Gallus gallus WASHC4 (Uncharacterized protein)

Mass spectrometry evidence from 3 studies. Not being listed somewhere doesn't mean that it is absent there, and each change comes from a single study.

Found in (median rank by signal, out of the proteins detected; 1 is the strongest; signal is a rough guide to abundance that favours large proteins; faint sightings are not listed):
  brain: #3600 of 6300 (1 study)
  liver: #3500 of 5300 (1 study)

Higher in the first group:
  chondrogenic micromass cultures from chicken embryonic limb bud chondroprogenitor cells | day 15 vs day 1 of chondrogenic culture | 2.5× (n=3)
  chondrogenic micromass cultures from chicken embryonic limb bud chondroprogenitor cells | day 6 vs day 1 of chondrogenic culture | 2.1× (n=3)